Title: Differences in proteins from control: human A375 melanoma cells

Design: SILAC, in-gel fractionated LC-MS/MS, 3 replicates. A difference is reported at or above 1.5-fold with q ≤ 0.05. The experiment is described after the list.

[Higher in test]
  Glycogenin-1 (GYG1)	9.1×, 3/3 agree
  Mitochondrial import receptor subunit TOM40B (TOMM40L)	5.5×, 3/3 agree
  Heme oxygenase 1 (HMOX1)	5×, 3/3 agree
  Mitochondrial import inner membrane translocase subunit Tim8 B (TIMM8B)	4.2×, 3/3 agree
  Squalene synthase (FDFT1)	3.8×, 3/3 agree
  Lon protease homolog 2, peroxisomal (LONP2)	3.4×, 3/3 agree
  Mpv17-like protein 2 (MPV17L2)	3.1×, 3/3 agree
  Mitochondrial import inner membrane translocase subunit Tim17-A (TIMM17A)	3×, 3/3 agree
  PRELI domain containing protein 3B (PRELID3B)	3×, 3/3 agree
  Iron-responsive element-binding protein 2 (IREB2)	3×, 3/3 agree
  Peroxisomal acyl-coenzyme A oxidase 1 (ACOX1)	2.6×, 3/3 agree
  Melanoma antigen preferentially expressed in tumors (PRAME/PRAMEF14/PRAMEF7)	2.6×, 3/3 agree
  Stearoyl-CoA desaturase (SCD)	2.6×, 3/3 agree
  Succinate dehydrogenase assembly factor 2, mitochondrial (SDHAF2)	2.4×, 3/3 agree
  Alpha-1-antichymotrypsin (SERPINA3)	2.4×, 3/3 agree
  Procathepsin L (CTSL)	2.4×, 3/3 agree
  TSC22 domain family protein 1 (TSC22D1)	2.3×, 3/3 agree
  Lipoprotein lipase (LPL)	2.2×, 3/3 agree
  Sodium-dependent phosphate transporter 1 (SLC20A1)	2.2×, 3/3 agree
  HIG1 domain family member 1A, mitochondrial (HIGD1A)	2.1×, 3/3 agree
  SPARC (SPARC)	2.1×, 3/3 agree
  Mitochondrial import inner membrane translocase subunit Tim23 (TIMM23/TIMM23B)	2×, 3/3 agree
  Complex I assembly factor TIMMDC1, mitochondrial (TIMMDC1)	2×, 3/3 agree
  Cystatin-C (CST3)	2×, 3/3 agree
  GTP-binding protein 2 (GTPBP2)	2×, 3/3 agree
  Immunoglobulin superfamily member 3 (IGSF3)	2×, 2/2 agree
  Dephospho-CoA kinase domain-containing protein (DCAKD)	2×, 3/3 agree
  5'-3' exonuclease PLD3 (PLD3)	2×, 3/3 agree
  Alpha-crystallin B chain (CRYAB)	1.9×, 3/3 agree
  Hydroxymethylglutaryl-CoA synthase, cytoplasmic (HMGCS1)	1.9×, 3/3 agree
  Programmed cell death protein 4 (PDCD4)	1.9×, 3/3 agree
  Hyaluronan and proteoglycan link protein 1 (HAPLN1)	1.9×, 3/3 agree
  Melanoma-derived growth regulatory protein (MIA)	1.9×, 3/3 agree
  Glycosyltransferase 8 domain-containing protein 1 (GLT8D1)	1.8×, 3/3 agree
  Catalase (CAT)	1.8×, 3/3 agree
  Matrix metalloproteinase-15 (MMP15)	1.8×, 2/2 agree
  Extracellular superoxide dismutase [Cu-Zn] (SOD3)	1.8×, 3/3 agree
  Receptor expression-enhancing protein 4 (REEP4)	1.8×, 2/2 agree
  Protein FAM177A1 (FAM177A1)	1.8×, 2/2 agree
  D-beta-hydroxybutyrate dehydrogenase, mitochondrial (BDH1)	1.8×, 3/3 agree
  Out at first protein homolog (OAF)	1.7×, 3/3 agree
  SPRY domain-containing protein 7 (SPRYD7)	1.7×, 2/2 agree
  StAR-related lipid transfer protein 7, mitochondrial (STARD7)	1.7×, 3/3 agree
  Progranulin (GRN)	1.7×, 3/3 agree
  Galectin-3-binding protein (LGALS3BP)	1.7×, 3/3 agree
  All-trans-retinol 13,14-reductase (RETSAT)	1.7×, 3/3 agree
  Sequestosome-1 (SQSTM1)	1.7×, 3/3 agree
  Tumor necrosis factor receptor superfamily member 10B (TNFRSF10B)	1.7×, 2/2 agree
  Solute carrier family 25 member 32 (SLC25A32)	1.7×, 3/3 agree
  Mitochondrial import inner membrane translocase subunit Tim13 (TIMM13)	1.7×, 3/3 agree
  Serine/threonine-protein kinase RIO2 (RIOK2)	1.7×, 3/3 agree
  Interferon-stimulated gene 20 kDa protein (ISG20)	1.7×, 3/3 agree
  Amyloid-beta precursor protein (APP)	1.7×, 3/3 agree
  Phytanoyl-CoA dioxygenase, peroxisomal (PHYH)	1.6×, 3/3 agree
  Zinc finger FYVE domain-containing protein 1 (ZFYVE1)	1.6×, 2/2 agree
  BTB/POZ domain-containing protein KCTD5 (KCTD5)	1.6×, 2/2 agree
  HLA class I histocompatibility antigen, C alpha chain (HLA-C)	1.6×, 3/3 agree
  Non-structural maintenance of chromosomes element 3 homolog (NSMCE3)	1.6×, 3/3 agree
  Dehydrogenase/reductase SDR family member 1 (DHRS1)	1.6×, 2/2 agree
  Cytochrome b-245 light chain (CYBA)	1.6×, 2/2 agree
  HLA class I histocompatibility antigen, B alpha chain (HLA-B)	1.6×, 3/3 agree
  AN1-type zinc finger protein 1 (ZFAND1)	1.6×, 3/3 agree
  Neuropilin-2 (NRP2)	1.6×, 3/3 agree
  Tartrate-resistant acid phosphatase type 5 (ACP5)	1.6×, 3/3 agree
  E3 ubiquitin-protein ligase RNF181 (RNF181)	1.6×, 3/3 agree
  Mitochondrial potassium channel ATP-binding subunit (ABCB8)	1.6×, 3/3 agree
  Syntenin-1 (SDCBP)	1.6×, 3/3 agree
  Proteasome maturation protein (POMP)	1.6×, 3/3 agree
  Sialidase-1 (NEU1)	1.5×, 3/3 agree
  Lanosterol 14-alpha demethylase (CYP51A1)	1.5×, 3/3 agree
  Cystathionine gamma-lyase (CTH)	1.5×, 3/3 agree
  Inhibitor of Bruton tyrosine kinase (IBTK)	1.5×, 3/3 agree
  Origin recognition complex subunit 1 (ORC1)	1.5×, 3/3 agree
  Endoplasmic reticulum mannosyl-oligosaccharide 1,2-alpha-mannosidase (MAN1B1)	1.5×, 3/3 agree
  Stomatin (STOM)	1.5×, 3/3 agree
  Beta-2-microglobulin (B2M)	1.5×, 3/3 agree
  Intercellular adhesion molecule 1 (ICAM1)	1.5×, 3/3 agree
  Cullin-7 (CUL7)	1.5×, 3/3 agree
  Small integral membrane protein 12 (SMIM12)	1.5×, 3/3 agree
  Chondroitin sulfate proteoglycan 4 (CSPG4)	1.5×, 3/3 agree
  Myeloid leukemia factor 2 (MLF2)	1.5×, 3/3 agree
  Sushi repeat-containing protein SRPX (SRPX)	1.5×, 3/3 agree
  Acyl-CoA-binding domain-containing protein 6 (ACBD6)	1.5×, 3/3 agree
  Aldo-keto reductase family 1 member C2 (AKR1C2)	1.5×, 3/3 agree
  Protein bicaudal D homolog 1 (BICD1)	1.5×, 2/2 agree
  Proteasome subunit beta type-9 (PSMB9)	1.5×, 3/3 agree
  Collagen alpha-2(VI) chain (COL6A2)	1.5×, 3/3 agree

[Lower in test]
  Fibulin-1 (FBLN1)	6.8×, 3/3 agree
  Dihydrofolate reductase (DHFR)	3.6×, 3/3 agree
  Tudor domain-containing protein 6 (TDRD6)	2.8×, 3/3 agree
  Ferritin heavy chain (FTH1)	2.7×, 3/3 agree
  Ribosome biogenesis protein NSA2 homolog (NSA2)	2.3×, 3/3 agree
  Histone H1.1 (H1-1)	2.2×, 3/3 agree
  Nucleolar transcription factor 1 (UBTF)	2.2×, 3/3 agree
  Protein polybromo-1 (PBRM1)	2.1×, 3/3 agree
  Alpha-2,8-sialyltransferase 8E (ST8SIA5)	2.1×, 2/2 agree
  Ribonucleoside-diphosphate reductase subunit M2 (RRM2)	2.1×, 3/3 agree
  Probable ATP-dependent RNA helicase DHX37 (DHX37)	2×, 3/3 agree
  Kinesin-like protein KIF11 (KIF11)	2×, 3/3 agree
  Tonsoku-like protein (TONSL)	2×, 2/2 agree
  Perilipin-2 (PLIN2)	1.9×, 3/3 agree
  Transmembrane protein 87A (TMEM87A)	1.9×, 3/3 agree
  Hyaluronan mediated motility receptor (HMMR)	1.9×, 3/3 agree
  Protein tyrosine phosphatase type IVA 1 (PTP4A1)	1.8×, 3/3 agree
  Telomerase RNA component interacting RNase (TRIR)	1.8×, 3/3 agree
  GTP-binding protein GEM (GEM)	1.8×, 3/3 agree
  Transformer-2 protein homolog alpha (TRA2A)	1.8×, 3/3 agree
  Ribosome biogenesis protein NOP53 (NOP53)	1.8×, 3/3 agree
  Zinc finger protein 687 (ZNF687)	1.8×, 3/3 agree
  45 kDa calcium-binding protein (SDF4)	1.8×, 3/3 agree
  NF-kappa-B-repressing factor (NKRF)	1.8×, 3/3 agree
  CCAAT/enhancer-binding protein zeta (CEBPZ)	1.8×, 3/3 agree
  Chromosome-associated kinesin KIF4A (KIF4A)	1.8×, 3/3 agree
  Inositol 1,4,5-trisphosphate-gated calcium channel ITPR3 (ITPR3)	1.8×, 3/3 agree
  Spermatid perinuclear RNA-binding protein (STRBP)	1.7×, 3/3 agree
  NK-tumor recognition protein (NKTR)	1.7×, 3/3 agree
  Nucleolus and neural progenitor protein (NEPRO)	1.7×, 2/2 agree
  Histone deacetylase complex subunit SAP18 (SAP18)	1.7×, 3/3 agree
  DNA-directed RNA polymerase I subunit RPA34 (POLR1G)	1.7×, 3/3 agree
  RNA-binding motif, single-stranded-interacting protein 2 (RBMS2)	1.7×, 2/2 agree
  Nucleolar and coiled-body phosphoprotein 1 (NOLC1)	1.7×, 3/3 agree
  Kinesin-like protein KIF23 (KIF23)	1.7×, 3/3 agree
  RNA-binding protein 28 (RBM28)	1.7×, 3/3 agree
  Transformer-2 protein homolog beta (TRA2B)	1.7×, 3/3 agree
  Growth hormone-inducible transmembrane protein (GHITM)	1.7×, 3/3 agree
  Cytochrome c oxidase assembly protein COX11, mitochondrial (COX11)	1.7×, 2/2 agree
  Serine/threonine-protein kinase PRP4 homolog (PRP4K)	1.7×, 3/3 agree
  Proliferation marker protein Ki-67 (MKI67)	1.7×, 3/3 agree
  Rac GTPase-activating protein 1 (RACGAP1)	1.7×, 3/3 agree
  Coiled-coil-helix-coiled-coil-helix domain-containing protein 2 (CHCHD2/CHCHD2P9)	1.7×, 3/3 agree
  RNA-binding protein Raly (RALY)	1.7×, 3/3 agree
  Thymidine kinase, cytosolic (TK1)	1.7×, 3/3 agree
  ATP-dependent RNA helicase DDX18 (DDX18)	1.7×, 3/3 agree
  Ribosome production factor 2 homolog (RPF2)	1.6×, 3/3 agree
  RNA-binding motif protein, X chromosome (RBMX)	1.6×, 3/3 agree
  Nucleolar complex protein 2 homolog (NOC2L)	1.6×, 3/3 agree
  ERBB receptor feedback inhibitor 1 (ERRFI1)	1.6×, 3/3 agree
  Insulin receptor substrate 2 (IRS2)	1.6×, 3/3 agree
  DNA-directed RNA polymerase I subunit RPA49 (POLR1E)	1.6×, 3/3 agree
  snRNA-activating protein complex subunit 4 (SNAPC4)	1.6×, 3/3 agree
  Protein RRP5 homolog (PDCD11)	1.6×, 3/3 agree
  ELAV-like protein 1 (ELAVL1)	1.6×, 3/3 agree
  Kinesin-like protein KIF20A (KIF20A)	1.6×, 2/2 agree
  H/ACA ribonucleoprotein complex subunit 3 (NOP10)	1.6×, 3/3 agree
  DBIRD complex subunit ZNF326 (ZNF326)	1.6×, 3/3 agree
  Pinin (PNN)	1.6×, 3/3 agree
  Probable rRNA-processing protein EBP2 (EBNA1BP2)	1.6×, 3/3 agree
  DNA-directed RNA polymerase I subunit RPA1 (POLR1A)	1.6×, 3/3 agree
  rRNA 2'-O-methyltransferase fibrillarin (FBL)	1.6×, 3/3 agree
  H/ACA ribonucleoprotein complex subunit DKC1 (DKC1)	1.6×, 3/3 agree
  SHC SH2 domain-binding protein 1 (SHCBP1)	1.6×, 3/3 agree
  Unhealthy ribosome biogenesis protein 2 homolog (URB2)	1.6×, 3/3 agree
  Ubiquitin-conjugating enzyme E2 S (UBE2S)	1.6×, 3/3 agree
  Apoptotic chromatin condensation inducer in the nucleus (ACIN1)	1.6×, 3/3 agree
  Pre-mRNA-processing factor 17 (CDC40)	1.6×, 3/3 agree
  Nucleolar RNA helicase 2 (DDX21)	1.6×, 3/3 agree
  Nuclear factor of activated T-cells, cytoplasmic 2 (NFATC2)	1.6×, 3/3 agree
  Heterogeneous nuclear ribonucleoproteins C1/C2 (HNRNPC/HNRNPCL2)	1.6×, 3/3 agree
  Nucleolar protein 16 (NOP16)	1.6×, 3/3 agree
  pre-rRNA 2'-O-ribose RNA methyltransferase FTSJ3 (FTSJ3)	1.6×, 3/3 agree
  CDGSH iron-sulfur domain-containing protein 1 (CISD1)	1.6×, 3/3 agree
  AP-4 complex subunit epsilon-1 (AP4E1)	1.6×, 2/2 agree
  Golgi apparatus protein 1 (GLG1)	1.6×, 3/3 agree
  28S rRNA (cytosine(4447)-C(5))-methyltransferase (NOP2)	1.6×, 3/3 agree
  Sulfate transporter (SLC26A2)	1.6×, 3/3 agree
  Nuclear receptor subfamily 4immunitygroup A member 1 (NR4A1)	1.6×, 2/2 agree
  Serine/arginine-rich splicing factor 10 (SRSF10)	1.6×, 3/3 agree
  Protein S100-A10 (S100A10)	1.5×, 3/3 agree
  Endothelin-converting enzyme 1 (ECE1)	1.5×, 3/3 agree
  Carboxypeptidase D (CPD)	1.5×, 3/3 agree
  Exosome complex component MTR3 (EXOSC6)	1.5×, 3/3 agree
  Chromatin assembly factor 1 subunit B (CHAF1B)	1.5×, 3/3 agree
  Treacle protein (TCOF1)	1.5×, 3/3 agree
  A-kinase anchor protein 12 (AKAP12)	1.5×, 3/3 agree
  DNA-directed RNA polymerase I subunit RPA2 (POLR1B)	1.5×, 3/3 agree
  Small ribosomal subunit protein bS18m (MRPS18C)	1.5×, 2/2 agree
  MYND-type zinc finger-containing chromatin reader ZMYND8 (ZMYND8)	1.5×, 3/3 agree
  Ribosome biogenesis regulatory protein homolog (RRS1)	1.5×, 3/3 agree
  Thrombospondin-1 (THBS1)	1.5×, 3/3 agree
  Cyclin-dependent kinase 6 (CDK6)	1.5×, 3/3 agree
  H/ACA ribonucleoprotein complex subunit 2 (NHP2)	1.5×, 3/3 agree
  Zinc finger RNA-binding protein (ZFR)	1.5×, 3/3 agree
  Nucleolar protein 58 (NOP58)	1.5×, 3/3 agree
  Tyrosine-protein kinase Yes (YES1/FYN)	1.5×, 2/2 agree

What differed: A922500 (DGAT1 inhibitor, 72 h) vs untreated. A922500 is a small-molecule inhibitor of diacylglycerol O-acyltransferase 1 (DGAT1), which adds the last fatty acid to diacylglycerol to form triacylglyceride and is needed for lipid droplet formation. SILAC-labelled A375 melanoma cells were treated with 30 µM A922500 for 72 h and compared with untreated cells. Blocking triacylglyceride storage is expected to leave more free fatty acids available for oxidation, which can increase reactive oxygen species and trigger protective responses.

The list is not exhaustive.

Heme oxygenase 1, a classic target of the oxidative-stress transcription factor NRF2, rises fivefold, and peroxisomal proteins such as the fatty acid oxidation enzyme ACOX1 and the protease LONP2 also increase, while the lipid-droplet coat protein perilipin-2 falls. Many of the decreased proteins belong to DNA replication, mitosis (RRM2, KIF11, KIF4A, HMMR) and ribosome biogenesis (NSA2, UBTF, fibrillarin), consistent with slower growth. Several mitochondrial import translocase subunits (TOMM40L, TIMM8B, TIMM17A, TIMM23) are among the increases.